# FN3K, fructosamine 3 kinase, Sus scrofa [F1S006]

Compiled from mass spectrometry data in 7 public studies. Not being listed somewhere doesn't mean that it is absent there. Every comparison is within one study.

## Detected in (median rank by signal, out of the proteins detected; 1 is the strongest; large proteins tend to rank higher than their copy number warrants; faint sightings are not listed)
skeletal muscle | #980 of 3000 (1 study)
right ventricle | #1600 of 5000 (1 study)
left ventricle | #1600 of 5000 (1 study)
pancreas | #2200 of 6900 (1 study)
heart left ventricle | #1600 of 3500 (1 study)
right atrium | #2200 of 5200 (1 study)
left atrium | #2200 of 5200 (1 study)
longissimus dorsi muscle | #2200 of 5100 (1 study)
caudate nucleus | #2600 of 5100 (1 study)
liver | #2900 of 5600 (1 study)
cerebral cortex | #2900 of 4600 (1 study)

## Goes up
6 months vs 0 months old, large-body Lijiang pigs — longissimus dorsi muscle of large-body Lijiang pigs — 2.8x (n=3)
6 months vs 0 months old, small-body Lijiang pigs — longissimus dorsi muscle of small-body Lijiang pigs — 2.3x (n=3)